Title: itgae.1, integrin, alpha E (antigen CD103, human mucosal lymphocyte antigen 1, Danio rerio

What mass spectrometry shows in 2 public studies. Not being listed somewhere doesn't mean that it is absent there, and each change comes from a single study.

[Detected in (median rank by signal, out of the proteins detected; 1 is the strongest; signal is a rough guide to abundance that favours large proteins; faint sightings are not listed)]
- atrium [#1800 of 5300 (1 study)]
- ventricle [#2300 of 5000 (1 study)]
- eye [#1900 of 2700 (1 study)]